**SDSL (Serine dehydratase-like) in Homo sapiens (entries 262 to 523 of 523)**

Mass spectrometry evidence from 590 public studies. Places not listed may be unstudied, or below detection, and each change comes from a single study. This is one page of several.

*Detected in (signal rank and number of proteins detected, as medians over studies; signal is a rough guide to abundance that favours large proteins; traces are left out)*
* transplanted colon organoids; #3700 of 6700 (1 study)
* retinal pigment epithelium; #3800 of 7100 (1 study)
* LS174T cells; #3500 of 6000 (1 study)
* iPSC-derived dopaminergic neurons; #4300 of 8800 (1 study)
* glioma stem cells; #4200 of 8500 (2 studies, 3600 to 4900)
* ovarian clear cell carcinoma cells; #3600 of 6100 (1 study)
* Hs 578T cells; #3500 of 5600 (2 studies, 3000 to 3900)
* HT-1080 cells; #3900 of 6900 (2 studies, 3100 to 4700)
* HAP1 cells; #4200 of 8100 (4 studies, 3400 to 5000)
* enteroids; #3700 of 6300 (1 study)
* NCI-H1975 cells; #4200 of 7900 (1 study)
* HEK293 cells; #4000 of 7300 (15 studies, middle half 2900 to 4400)
* colorectal cancer organoids; #3800 of 6400 (1 study)
* H4 cells; #3400 of 5100 (1 study)
* Ishikawa cells; #3900 of 6800 (1 study)
* hTERT RPE-1 cells; #4200 of 7800 (2 studies, 4100 to 4400)
* jejunal enteroids; #3900 of 6700 (1 study)
* prostate cancer organoids; #4100 of 7100 (1 study)
* colon goblet cells; #4000 of 6800 (1 study)
* UT-7 cells; #3700 of 5900 (1 study)
* D283 Med cells; #4700 of 9600 (1 study)
* sperm; #3400 of 5000 (3 studies, 3400 to 4600)
* placenta barrier model; #4100 of 7000 (1 study)
* breast; #3800 of 5900 (3 studies, 1700 to 4400)
* MDA-MB-468 cells; #4000 of 6700 (3 studies, 2300 to 4300)
* Huh7 cells; #4700 of 9000 (4 studies, 2800 to 5400)
* H460 cells; #4000 of 6500 (1 study)
* colon organoids; #4300 of 7500 (1 study)
* A-498 cells; #4300 of 7400 (1 study)
* blood outgrowth endothelial cells; #4500 of 8300 (1 study)
* HepG2 cells; #4600 of 8400 (2 studies, 4100 to 5000)
* A549-ACE2 cells (Homo sapiens with Severe acute respiratory syndrome-related coronavirus); #3800 of 5700 (1 study)
* esophagus; #3900 of 6000 (1 study)
* urothelial cells (Homo sapiens with BK polyomavirus); #4400 of 7500 (1 study)
* iPSC-derived neurons; #4600 of 8100 (3 studies, 4000 to 4900)
* urothelial cells; #4400 of 7500 (1 study)
* Flp-In 293 cells; #4500 of 7700 (1 study)
* cerebral cortex; #3800 of 5600 (1 study)
* KYSE-270 cells; #4700 of 8300 (1 study)
* HFFF-TERT fibroblasts (Homo sapiens with Vaccinia virus); #4300 of 7200 (1 study)
* induced pluripotent stem cells; #4600 of 8100 (3 studies, 4400 to 4800)
* ARPE-19 cells; #4200 of 6600 (2 studies, 2900 to 5500)
* NCI-H292 cells; #4000 of 6000 (1 study)
* liver endothelial cells; #4800 of 8400 (1 study)
* iPSC-derived neural cells; #4800 of 8300 (1 study)
* PSN1 cells; #4900 of 8900 (1 study)
* MD55A3 cells; #4600 of 7700 (1 study)
* embryonic stem cells; #4800 of 8400 (2 studies, 4200 to 5400)
* neural stem cells; #4900 of 8400 (2 studies, 3100 to 6600)
* foreskin fibroblasts; #4500 of 7200 (1 study)
* KG-1 cells; #4200 of 6000 (1 study)
* OV81.2 cells; #4500 of 7200 (1 study)
* RCC4 cells; #4300 of 6300 (1 study)
* fibroblasts (Homo sapiens with Murine respirovirus); #4600 of 7300 (1 study)
* HaCaT cells; #5100 of 9000 (2 studies, 4400 to 5800)
* gastric cancer cell lines; #4700 of 7500 (1 study)
* OECM-1 cells; #4400 of 6700 (1 study)
* NCI-H1568 cells; #4600 of 7200 (1 study)
* HUVEC; #5200 of 8900 (2 studies, 4500 to 5800)
* BJ-5ta cells; #4400 of 6400 (1 study)
* SW620 cells; #4700 of 7300 (2 studies, 4000 to 5400)
* dermal microvascular endothelial cells; #4400 of 6500 (1 study)
* Jurkat cells; #4800 of 7500 (1 study)
* WM239A cells; #4700 of 7200 (1 study)
* PANC-1 cells; #5100 of 8200 (2 studies, 4400 to 5800)
* IMR-90 cells; #4900 of 7500 (1 study)
* iPSC-derived endothelial cells; #4600 of 6700 (1 study)
* BE(2)-C cells; #4900 of 7400 (1 study)
* MV4-11 cells; #5200 of 8400 (2 studies, 4500 to 5900)
* BT-20 cells; #5200 of 8100 (1 study)
* brain endothelial cells; #5300 of 8500 (1 study)
* iPSC-derived retinal pigment epithelium; #5000 of 7600 (1 study)
* 1321N1 cells; #6000 of 11000 (1 study)
* OPM-2 cells; #5200 of 8100 (1 study)
* aortic endothelial cells; #5400 of 8600 (1 study)
* HMC3 cells; #5300 of 8200 (1 study)
* SK-N-BE(2) cells; #5200 of 7600 (1 study)
* embryoid bodies; #5600 of 9000 (1 study)
* hippocampal graft (Homo sapiens with Mus musculus); #5300 of 7600 (1 study)
* Merkel cell carcinoma xenograft tumor (Homo sapiens with Mus musculus); #6300 of 11000 (1 study)
* endothelial colony forming cells; #5600 of 8300 (1 study)
* Flp-In T-REx 293 cells; #5700 of 8300 (1 study)
* SNU-C5 cells; #5500 of 8000 (1 study)
* SNU-C5 cells (Homo sapiens with Escherichia coli); #6000 of 9100 (1 study)
* lymphoma cell lines; #6200 of 9100 (1 study)

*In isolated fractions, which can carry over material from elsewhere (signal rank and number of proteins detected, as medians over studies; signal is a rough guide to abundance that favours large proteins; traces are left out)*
* SW480 cells, culture medium; #1200 of 5100 (1 study)
* HEK293F cells, cytoplasm; #1500 of 5700 (1 study)

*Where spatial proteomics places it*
* cytosol; U2OS cells, HEK293 cells, iPSC-CMs, A549 cells

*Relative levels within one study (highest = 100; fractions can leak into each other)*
* pleura cancer cell lines 100, prostate cancer cell lines 95, central nervous system cancer cell lines 86, thyroid cancer cells 86, down to bone cancer cell lines 12
* SK-BR-3 cells 100, MCF7 cells 77, HCC1954 cells 55, HCC1187 cells 53, down to BT-549 cells 37
* MCF7 cells 100, T47D cells 94, HCC38 cells 85, CAL-51 cells 60, down to HCC1419 cells 41
* MDA-MB-231 cells 100, MDA-MB-453 cells 82, HCC2157 cells 73, SUM185PE cells 67, down to HCC1599 cells 39
* hepatocytes 100, hepatic stellate cells 9, Kupffer cells 7, liver sinusoidal endothelial cells 3
* RKO cells 100, HT-29 cells 52, induced pluripotent stem cells 24
* foreskin fibroblasts 100, embryoid bodies 61, embryonic stem cells 39
* SET-2 cells 100, MM1 cells 83, THP-1 cells 75, HEL92.1.7 cells 72, down to Kasumi-1 cells 21
* G-361 cells 100, SK-MEL-3 cells 38, SH-4 cells 31, RPMI-7951 cells 30, down to SK-MEL-1 cells 27
* COG-LL-394h cells 100, Kasumi-10 cells 89, COG-LL-355h cells 80, TANOUE cells 65, down to KARPAS-45 cells 11
* TT cells 100, SU.86.86 cells 37, KYSE-270 cells 18
* PLC/PRF/5 cells 100, HuH-1 cells 14, SNU-182 cells 12, SNU-387 cells 11, down to HLF cells 2
* NCI-H2030 cells 100, MCF7 cells 84, K562 cells 63, NCI-H1975 cells 62, down to SK-MEL-147 cells 11
* Panc 10.05 cells 100, MIA PaCa-2 cells 63, AsPC-1 cells 51, SW1990 cells 37, down to PANC-1 cells 14
* GAMG cells 100, LNCaP cells 77, MCF7 cells 53, RKO cells 41, down to Jurkat cells 1
* PLC/PRF/5 cells 100, HuH-1 cells 14, SNU-182 cells 12, SNU-387 cells 11, down to PH5CM-LTb1 cells 1
* MOLM-16 cells 100, K562 cells 41, NOMO-1 cells 36

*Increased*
* human 22Rv1 prostate cancer cells vs human RWPE-1 benign prostate epithelial cells | 22Rv1 prostate cancer cells vs benign RWPE-1 cells, both in MEM | 7.5x (n=3)
* human A375 melanoma cells | riboflavin-deficient vs 1 µM riboflavin medium, 144 h | 1.5x (n=5)
* human A549 lung adenocarcinoma cells pre-treated with interferon alpha | RTCB knockout vs non-targeting control, both pre-treated with interferon alpha | 1.6x (n=4)
* human A549 lung adenocarcinoma cells | bleomycin (60 ug/mL, 72 h) vs DMSO control | 1.6x (n=5)
* adrenal gland tissue from children | adrenocortical tumour vs normal adrenal tissue | 1.6x (n=32)
* human ASC/TERT1 adipose-derived mesenchymal stem cells carrying an empty vector | osteogenic induction for 14 days vs growth medium (day 0), mock control cells | 2.3x (n=3)
* human ASC/TERT1 adipose-derived mesenchymal stem cells carrying a control shRNA vector | osteogenic induction for 14 days vs growth medium (day 0), control shRNA cells | 2.3x (n=3)
* primary B cells isolated from human peripheral blood and cultured | EBV infection (14 days) vs uninfected | 12x (n=3)
* primary B cells isolated from human peripheral blood and cultured | EBV infection (28 days) vs uninfected | 19x (n=3)
* surgically resected breast tissue from patients with triple-negative breast cancer | triple-negative breast tumor vs matched adjacent non-tumor tissue | 2.3x (n=9)
* human Calu-3 cells | SARS-CoV-2 infection (24 h) vs mock | 2x (n=3)
* engineered cardiac microtissues from human embryonic stem cell-derived cardiomyocytes and fibroblasts | hESC-macrophage engraftment vs no macrophages, day 3 | 1.7x (n=7)
* human neocortex-derived neuroepithelial stem cell cultures | 30 days of differentiation vs undifferentiated stem cells | 3.5x (n=3)
* human neocortex-derived neuroepithelial stem cell cultures | 60 days of differentiation vs undifferentiated stem cells | 2.6x (n=3)
* human neocortex-derived neuroepithelial stem cell cultures | 90 days of differentiation vs undifferentiated stem cells | 3.1x (n=3)
* human neocortex-derived neuroepithelial stem cell cultures | 120 days of differentiation vs undifferentiated stem cells | 3.1x (n=2)
* embryoid bodies differentiated from human hi12 iPSCs vs human hi12 induced pluripotent stem cells | embryoid bodies vs iPSCs | 4.8x (n=3)
* embryoid bodies differentiated from human H9 embryonic stem cells vs human H9 embryonic stem cells | embryoid body differentiation vs undifferentiated stem cells | 1.5x (n=3)
* human GSC456 glioblastoma stem cells | YRDC knockdown vs control knockdown, both in high threonine medium | 1.7x (n=4)
* human HCT116 cells with auxin-inducible degron-tagged UPF1 | auxin-induced UPF1 depletion (24 h) vs DMSO | 1.8x (n=4)
* human HEK-293 cells with a doxycycline-inducible GFP-TDP-43 wild type transgene | doxycycline induction of GFP-TDP-43 wild type vs uninduced | 1.8x (n=4)
* human HEK293 cells | MFN2 knockout vs wild type | 1.7x (n=5)
* human HEK293 cells | COX6B1 knockout vs wild type | 2.3x (n=3)
* human HEK293 cells | ATP5F1B knockout vs wild type | 4.1x (n=3)
* human HEK cells with inducible His-tagged AFG3L2 | doxycycline-induced AFG3L2 E408Q vs uninduced (DMSO) | 1.7x (n=5)
* human HEK cells with inducible His-tagged SPG7 | doxycycline-induced SPG7 E409Q vs uninduced (DMSO) | 2.2x (n=5)
* human HEK293T cells | chronic heat stress 39 °C for 4 days vs 37 °C, Hsp90α knockout | 2.5x (n=3)
* human HEK293T cells | chronic heat stress 39 °C for 4 days vs 37 °C, Hsp90β knockout | 2x (n=3)
* human HEK293T cells | DMAC1 knockout vs wild type | 2.6x (n=3)
* human HEK293T cells | FOXRED1 knockout vs wild type | 1.6x (n=3)
* human HEK293T cells | NDUFA8 knockout vs wild type | 2.3x (n=3)
* human HEK293T cells | NDUFAF1 knockout vs wild type | 1.9x (n=3); this study has 5 more such comparisons
* CD34-positive hematopoietic stem cells from mobilized peripheral blood of healthy donors, expanded in vitro | 14 days on 2D polystyrene vs day 0 | 1.7x (n=4)
* CD34-positive hematopoietic stem cells from mobilized peripheral blood of healthy donors, expanded in vitro | 14 days on 3D PDMS scaffolds vs day 0 | 1.7x (n=4)
* hepatic progenitor cells (day 9 of differentiation) derived from human embryonic stem cells | HNF4A DNA-binding domain deletion vs wild type, at day 9 | 2.2x (n=4)
* 3D spheroids of primary human hepatocytes | serum-free substitute vs fetal bovine serum at seeding, 1 week culture | 1.9x (n=4)
* 3D spheroids of primary human hepatocytes | serum-free substitute vs fetal bovine serum at seeding, 2 weeks culture | 1.8x (n=4)
* 3D spheroids of primary human hepatocytes | serum-free substitute vs fetal bovine serum at seeding, 3 weeks culture | 2.1x (n=4)
* human HL-60 acute myeloid leukemia cells | venetoclax-azacitidine resistant subline vs parental | 1.9x (n=4)
* human HT-1080 fibrosarcoma cells | miR-940 overexpression vs control pre-miR transfection | 1.6x (n=4)
* human HT29 colorectal cancer cells | PHD2 and GSTP1 double knockout vs control | 2.1x (n=3)
* human imBMEP-A immortalized bone marrow erythroid progenitor cells | day 7 vs day 0 of differentiation | 5.7x (n=8)
* NP-40-insoluble fraction of human IMR90 lung fibroblasts | replicative senescent vs proliferative | 1.5x (n=4)
* NP-40-soluble fraction of human IMR90 lung fibroblasts | replicative senescent vs proliferative | 1.6x (n=4)
* proliferative early-passage human IMR90 lung fibroblasts | Inflachromene (5 days) vs untreated | 2.3x (n=3)
* proliferative early-passage human IMR90 lung fibroblasts | serum starvation (0.01% FBS, 1 day) vs complete medium | 2x (n=3)
* human IMR90 lung fibroblasts | replicative senescence vs proliferative cells | 1.7x (n=4)
* induced hepatocytes differentiated from human iPSCs in culture vs human induced pluripotent stem cells | induced hepatocytes vs iPSCs, both control | quantified only in iHep control (n=5)
* human hiPSC-derived Ngn2-induced neurons vs human hiPSCs | Ngn2-induced neurons (18 days) vs hiPSCs | 10x (n=2)
* H9 human embryonic stem cells differentiating into induced neurons by NGN2 induction | day 2 vs day 0 of neuronal differentiation | 1.4x (n=2)
* H9 human embryonic stem cells differentiating into induced neurons by NGN2 induction | day 4 vs day 0 of neuronal differentiation | 6.2x (n=2)
* H9 human embryonic stem cells differentiating into induced neurons by NGN2 induction | day 6 vs day 0 of neuronal differentiation | 7.7x (n=2)
* H9 human embryonic stem cells differentiating into induced neurons by NGN2 induction | day 8 vs day 0 of neuronal differentiation | 10x (n=2); this study has 2 more such comparisons
* human iPSC-derived NGN2-induced glial-free excitatory neurons (igNeurons) differentiated from iPSCs | 9 days of differentiation vs undifferentiated iPSCs | quantified only in Day 9 (n=3)
* human iPSC-derived NGN2-induced glial-free excitatory neurons (igNeurons) differentiated from iPSCs | day 40 neurons vs undifferentiated iPSCs | quantified only in Day 40 (n=3)
* human iPSC-derived cells carrying doxycycline-inducible NGN2, cultured feeder-free | day 7 of neuronal induction vs undifferentiated iPSCs | 5.3x (n=3)
* human iPSC-derived cells carrying doxycycline-inducible NGN2, cultured feeder-free | day 14 of neuronal induction vs undifferentiated iPSCs | 5.1x (n=3)
* human iPSC-derived endothelial cells vs human induced pluripotent stem cells | iPSC-derived endothelial cells (day 21) vs undifferentiated iPSCs | quantified only in iEC (n=3)
* human induced pluripotent stem cells differentiated into keratinocytes in culture | day 17 of differentiation vs day 0 | 8.2x (n=5)
* human KOLF2.1J iPSCs differentiated into neurons in culture | day 3 of neuronal differentiation vs undifferentiated iPSCs | 3.7x (n=5)
* human KOLF2.1J iPSCs differentiated into neurons in culture | day 7 of neuronal differentiation vs undifferentiated iPSCs | 1.7x (n=5)
* human KOLF2.1J iPSCs differentiated into neurons in culture | day 10 of neuronal differentiation vs undifferentiated iPSCs | 3.3x (n=5)
* human KOLF2.1J iPSCs differentiated into neurons in culture | day 14 of neuronal differentiation vs undifferentiated iPSCs | 3.8x (n=5); this study has 2 more such comparisons
* human jejunal enteroids derived from adult stem cells | apical-out suspension culture vs Matrigel culture, both in differentiation medium for 6 days | 6.2x (n=4)
* human JMSU1 bladder cancer cells | erdafitinib-resistant vs parental | 2.5x (n=3)
* human K562 cells with SNORD127 gene inactivated | PMA vs untreated, in SNORD127-inactivated cells | 3.9x (n=3)
* human K562 cells with SNORD98 gene inactivated | PMA vs untreated, in SNORD98-inactivated cells | 2.3x (n=4)
* human K562 cells with SNORD91A gene inactivated | PMA vs untreated, in SNORD91A-inactivated cells | 2.4x (n=4)
* immortalized human KM155C25 skeletal muscle satellite cells | differentiation day 3 (72 h) vs proliferating myoblasts (day -1) | 1.3x (n=3)
* immortalized human KM155C25 skeletal muscle satellite cells | differentiation day 4 (96 h) vs proliferating myoblasts (day -1) | 1.5x (n=3)
* RIPA-soluble protein fraction of human liver tissue | alcohol-related cirrhosis vs healthy liver | 2.1x (n=11)
* human LNCaP prostate cancer cells grown as 3D organoids in matrix | bicalutamide-resistant vs parental | 2.5x (n=4)
* human LNCaP prostate cancer cells grown as 3D organoids in matrix | apalutamide-resistant vs parental | 3.3x (n=4)
* human LNCaP prostate cancer cells vs human RWPE-1 benign prostate epithelial cells | LNCaP prostate cancer cells vs benign RWPE-1 cells, both in MEM | 6x (n=3)
* human LNCaP cells grown in charcoal-stripped serum medium | 10 nM R1881 vs ethanol vehicle | 1.5x (n=3)
* human LNCaP cells | compound T (48 h) vs DMSO | 1.6x (n=3)
* human MCF7 breast cancer cells | long-term estrogen-deprived (LTED) vs parental, both serum-starved and unstimulated | 1.6x (n=3)
* human MCF7 breast cancer cells | long-term estrogen-deprived (LTED) cells in their own estrogen-free medium vs parental cells in normal medium | 1.7x (n=3)
* human MCF7 breast cancer cells | long-term estrogen deprivation vs parental regular medium | 1.7x (n=3)
* human MDA-MB-231 breast cancer cells | palbociclib (7 days) vs DMSO, in serum-containing medium | 1.8x (n=2)
* human MDA-MB-231 breast cancer cells | palbociclib (7 days) vs DMSO, serum-free medium for the last 24 h | 1.8x (n=3)
* human MDA-MB-231 triple-negative breast cancer cells | radioresistant vs parental (radiosensitive) | 9x (n=3)
* monocyte-derived myeloid cells from healthy human blood donors | CAF-induced MDSC vs immature dendritic cells | 2.8x (n=3)
* human NCI-H510 small cell lung cancer cells with doxycycline-inducible ONECUT2 | ONECUT2 induction with doxycycline vs uninduced | 1.5x (n=4)
* 3D neural stem cell spheroids derived from human SBAD2 iPSCs by neural induction vs human SBAD2 induced pluripotent stem cells | day 21 neural stem cells vs day 0 iPSCs | quantified only in D21 control (n=5)
* human OMM2.5 uveal melanoma cells expressing Cas9 with a doxycycline-inducible CDS2 sgRNA | doxycycline-induced CDS2 knockout vs DMSO vehicle | 1.4x (n=3)
* human high-grade serous ovarian cancer cells | MEK inhibitor (72 h) vs DMSO | 1.9x (n=3)
* human PANC-1 pancreatic cancer cells | RMC-7977 (24 h) vs DMSO | 1.6x (n=3)
* human PANC-1 pancreatic cancer cells | RMC-7977 (168 h) vs DMSO | 2.2x (n=3)
* human PC-3 prostate cancer cells | long-term zinc treatment vs untreated | 2x (n=3)
* human PC3 prostate cancer cells vs human RWPE-1 benign prostate epithelial cells | PC3 prostate cancer cells vs benign RWPE-1 cells, both in MEM | 1.9x (n=3)
* human PC3 cells | compound T (48 h) vs DMSO | 1.8x (n=3)
* laser-microdissected cells from formalin-fixed prostate tissue of a patient with signet ring cell carcinoma | signet ring carcinoma cells vs non-cancerous epithelial cells | 1.9x (n=3)
* human ReNcell neural stem cells differentiated into neurons | day 3 vs day 0 of neuronal induction, 2D culture | 1.7x (n=2)
* human ReNcell neural stem cells differentiated into neurons | day 8 vs day 0 of neuronal induction, 2D culture | 3.3x (n=2)
* human ReNcell neural stem cells differentiated into neurons | day 18 vs day 0 of neuronal induction, 2D culture | 4.5x (n=2)
* human ReNcell neural stem cells differentiated into neurons | day 3 vs day 0 of neuronal induction, 3D culture | 1.6x (n=2); this study has 2 more such comparisons
* in vitro differentiated human SGBS adipocytes | 10 µM TBBPA vs DMSO (8 days) | 1.5x (n=4)
* human SH-SY5Y neuroblastoma cells | differentiated vs undifferentiated, wild type | 3x (n=3)
* human SH-SY5Y neuroblastoma cells | heterozygous USP7 knockout vs wild type, undifferentiated | 3x (n=3)
* human SH-SY5Y neuroblastoma cells | heterozygous USP7 knockout vs wild type, differentiated | 2.4x (n=3)
* human SH-SY5Y neuroblastoma cells | differentiation for 10 days vs undifferentiated, wild type | 2.9x (n=3)
* human SK-MEL-2 melanoma cells | CDS2 knockout vs control sgRNA | 1.6x (n=4)
* human SU-DHL-6 diffuse large B cell lymphoma cells | DOT1L inhibitor plus EZH2 inhibitor vs DMSO | 1.6x (n=4)
* human SUM159 breast cancer cells | MZ1-resistant vs parental | 2.8x (n=4)
* laser-microdissected grey matter of temporal cortex from human post-mortem brain | semantic dementia vs non-demented controls | 2.7x (n=22)
* post-mortem middle temporal lobe grey matter from human donors | early-onset Alzheimer's disease vs age-matched cognitively unimpaired younger controls | 1.6x (n=11)
* post-mortem middle temporal lobe grey matter from human donors | late-onset Alzheimer's disease vs age-matched cognitively unimpaired older controls | 1.7x (n=31)
* PMA-differentiated human THP-1 macrophages vs human THP-1 cells | PMA-differentiated M0 macrophages vs undifferentiated THP-1 monocytes | 3.6x (n=3)
* human naive pluripotent stem cells differentiated in 2D culture toward trophectoderm | 2% DMSO vs N2B27 medium without DMSO | 2.4x
* human U1 promonocytic cells latently infected with HIV-1 | DON vs untreated | 1.5x (n=3)
* human U1 promonocytic cells latently infected with HIV-1 | DON plus prostratin vs untreated | 1.4x (n=3)
* human U251 glioblastoma cells under continuous temozolomide treatment | temozolomide for 3 days vs untreated | 1.6x (n=5)
* human U251 glioblastoma cells under continuous temozolomide treatment | temozolomide for 6 days vs untreated | 2.2x (n=5)
* human U251 glioblastoma cells under continuous temozolomide treatment | temozolomide for 10 days vs untreated | 1.9x (n=5)
* human U251 glioblastoma cells under continuous temozolomide treatment | temozolomide for 13 days vs untreated | 1.8x (n=5)
* laser-microdissected formalin-fixed post-mortem human brain tissue | MS chronic inactive lesion vs control white matter | 5.2x (n=3)

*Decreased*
* human C3A hepatocellular carcinoma cells | 3D culture vs 2D culture | 2.6x (n=3)
* colon tissue from colorectal cancer patients | colorectal cancer tumor vs adjacent normal tissue | 1.9x (n=45)
* microdissected parenchymal regions of pancreas from pancreatic ductal adenocarcinoma patients | neoplastic parenchyma vs histologically healthy acinar parenchyma | 2.7x (n=9)
* 3D spheroids of primary human hepatocytes | two weeks vs one week in culture, untreated | 1.6x (n=3)
* ileal biopsies from patients with Crohn's disease | ulcer edge vs paired non-involved tissue | 2x (n=8)
* human iPSC-derived cardiomyocytes | day 60 vs day 5 of maturation, wild type | 1.9x (n=3)
* human Ff-I01 iPSCs differentiated into hepatocyte-like cells in 2D culture | day 4 of differentiation vs day 0 iPSCs | 1.7x (n=2)
* human Ff-I01 iPSCs differentiated into hepatocyte-like cells in 2D culture | day 7 of differentiation vs day 0 iPSCs | 2.3x (n=3)
* human Ff-I01 iPSCs differentiated into hepatocyte-like cells in 2D culture | day 9 of differentiation vs day 0 iPSCs | 1.9x (n=3)
* human Ff-I01 iPSCs differentiated into hepatocyte-like cells in 2D culture | day 11 of differentiation vs day 0 iPSCs | 2.3x (n=3); this study has 3 more such comparisons
* human KM-12 colorectal cancer cells | 100 nM CG-428 (2 h) vs DMSO | 1.7x (n=3)
* liver tissue from patients with hepatocellular carcinoma | hepatocellular carcinoma tumor vs adjacent non-tumor tissue | 3.9x (n=124)
* liver tissue of hepatocellular carcinoma patients | hepatocellular carcinoma tumor vs matched adjacent non-tumor tissue | 3.2x (n=8)
* formalin-fixed paraffin-embedded liver tissue from patients with hepatocellular carcinoma | lymphocyte-rich hepatocellular carcinoma vs adjacent normal tissue | 2.2x (n=13)
* immune cell-depleted cell pellets (tumor, hepatocyte and stromal cells) from liver tissue of patients with hepatocellular carcinoma | hepatocellular carcinoma tumor vs adjacent non-tumorous liver | 2.4x (n=29)
* human MCF-7 breast cancer cells FACS-sorted from 3D spheroids | co-culture with neural progenitor cells vs spheroids alone | 1.6x (n=4)
* human MCF-7 breast cancer cells | Melbourne Medium vs conventional DMEM, both in 2D culture | 3.9x (n=4)
* human MCF7 breast cancer cells | tamoxifen-resistant (TAMR) vs parental, both serum-starved and unstimulated | 6.8x (n=3)
* human MCF7 breast cancer cells | tamoxifen-resistant (TAMR) cells with 4-hydroxytamoxifen vs parental cells in normal medium | 3.5x (n=3)
* single human RKO cells | fixed for 20 min (1) vs fresh | 1.5x (n=17)
* human U-2 OS osteosarcoma cells | 32 °C vs 37 °C in non-silencing control cells | 1.7x (n=4)

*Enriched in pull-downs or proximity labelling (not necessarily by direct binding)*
* APEX2 proximity-labelling streptavidin pull-downs from human HEK293 Flp-In T-REx cells | APEX2-ULK1 vs APEX2 alone, both with FIP200 siRNA | 2.8x (n=3)
* anti-His pull-downs from human HEK293T Flp-In T-REx cells after DSP cross-linking and digitonin lysis | AFG3L2 E408Q-His pull-down vs cells without His-tagged bait | 3.5x (n=4)
* anti-FLAG pull-downs from human MDA-MB-231 cells | Flag-UBL3 pull-down vs Flag empty vector | quantified only in Flag-UBL3 (n=3)
* anti-FLAG pull-downs from human MDA-MB-231 cells | Flag-UBL3 pull-down vs Flag-UBL3 C113/114A mutant pull-down | quantified only in Flag-UBL3 (n=3)

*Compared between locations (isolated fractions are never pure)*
* Homo sapiens | blood outgrowth endothelial cells vs umbilical vein endothelial cells, both untreated | 1.9x higher (n=3)
* archival FFPE triple-negative breast cancer tissue, laser-microdissected cellular neighborhoods | immune-enriched vs tumor-enriched cellular neighborhood | 2.3x higher (n=4)
* Homo sapiens | foreskin fibroblasts vs H9 embryonic stem cells | 2.5x higher (n=3)
* Homo sapiens | HCT116 vs HCT15 cells, both with BSA vehicle | 2.6x higher (n=6)
* Homo sapiens HEK293F cells | nuclear fraction vs cytoplasmic fraction | 4.6x lower (n=4)
* Homo sapiens | hepatic stellate cells vs hepatocytes | 7.9x lower (n=3)
* Homo sapiens | HepG2 cells vs PH5CH hepatocytes | 2.4x higher (n=3)
* Homo sapiens | HT-29 cells vs iPSCs | 2.1x higher (n=3)
* sorted cells of the IDH1-mutant astrocytoma-derived line LGG275 after growth factor withdrawal | CD44-negative GLAST-negative oligodendrocyte-like cells vs CD44-positive GLAST-positive astrocyte-like cells | 1.7x lower (n=3)
* Homo sapiens | liver sinusoidal endothelial cells vs hepatocytes | 27x lower (n=3)
* Homo sapiens | ductal organoids vs exocrine tissue | 3x lower (n=2)
* Homo sapiens | islets vs exocrine tissue, non-pregnant | 1.6x higher (n=6)
* Homo sapiens | PC3 vs 22RV1 cells, both vehicle controls in full medium | 3.4x lower (n=2)
* Homo sapiens | RKO cells vs iPSCs | 4.1x higher (n=3)

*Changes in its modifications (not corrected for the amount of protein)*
* K227 ubiquitination (GlyGly-lysine) (Q96GA7): human meningeal cells derived from primary cells, cultured in vitro | TRAF7 knockdown vs GFP shRNA control | 3x higher (n=3)